**Phosphatidylcholine and sphingomyelin species in single cells of human prostate cell lines**

Individual cells from four cultured human prostate cell lines were sorted one per well by flow cytometry. The lines were three prostate cancer lines (DU145, LNCaP and PC3) and the non-tumorigenic immortalised epithelial line PNT1. Each cell was analysed by direct-infusion shotgun lipidomics with a precursor-ion scan for m/z 184, which selectively detects choline-containing lipids: phosphatidylcholines (PC) and sphingomyelins (SM). Species are reported at the level of total carbons and double bonds.

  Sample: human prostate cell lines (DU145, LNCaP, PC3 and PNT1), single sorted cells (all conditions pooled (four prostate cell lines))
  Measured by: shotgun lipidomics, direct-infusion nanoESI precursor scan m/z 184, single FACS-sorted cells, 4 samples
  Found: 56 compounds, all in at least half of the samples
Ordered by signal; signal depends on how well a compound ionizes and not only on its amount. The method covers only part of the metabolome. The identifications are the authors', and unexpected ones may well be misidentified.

| Rank | Metabolite |
| --- | --- |
| 1 | PC 34:1 |
| 2 | PC 36:2 |
| 3 | PC 32:1 |
| 4 | PC 34:2 |
| 5 | SM 34:1;O2 |
| 6 | PC 36:1 |
| 7 | PC 33:1 |
| 8 | PC 32:0 |
| 9 | PC 36:3 |
| 10 | PC 36:4 |
| 11 | SM 42:2;2O |
| 12 | PC 30:0 |
| 13 | PC O-36:1 |
| 14 | PC 38:2 |
| 15 | PC 38:5 |
| 16 | PC 38:4 |
| 17 | SM 42:1;2O |
| 18 | PC O-36:2 |
| 19 | PC 32:2 |
| 20 | SM 34:0;O2 |
| 21 | PC 33:0 |
| 22 | PC O-38:4 |
| 23 | PC 38:3 |
| 24 | PC 38:6 |
| 25 | PC O-38:3 |
| 26 | SM 32:1;O2 |
| 27 | SM 34:2;O2 |
| 28 | PC O-38:5 |
| 29 | PC 34:3 |
| 30 | PC O-40:7 |
| 31 | PC 40:6 |
| 32 | PC 36:0 |
| 33 | PC O-36:4 |
| 34 | PC 36:5 |
| 35 | PC O-36:0 |
| 36 | PC O-38:6 |
| 37 | PC 40:7 |
| 38 | PC O-38:2 |
| 39 | PC 40:5 |
| 40 | PC O-36:3 |
| 41 | PC 40:8 |
| 42 | PC 28:0 |
| 43 | PC O-40:6 |
| 44 | PC O-36:5 |
| 45 | PC O-40:8 |
| 46 | PC 38:7 |
| 47 | PC O-40:5 |
| 48 | PC 40:4 |
| 49 | PC O-40:3 |
| 50 | PC 30:1 |
| 51 | PC O-40:4 |
| 52 | PC 34:4 |
| 53 | PC O-38:1 |
| 54 | PC O-40:2 |
| 55 | PC 40:3 |
| 56 | PC 40:2 |

Even at the single-cell level, PC 34:1 and PC 36:2 dominate the list, with PC 32:1 and PC 34:2 next in rank. SM 34:1;O2 ranks among the top five, and very-long-chain sphingomyelins (SM 42:2 and SM 42:1) are also detected.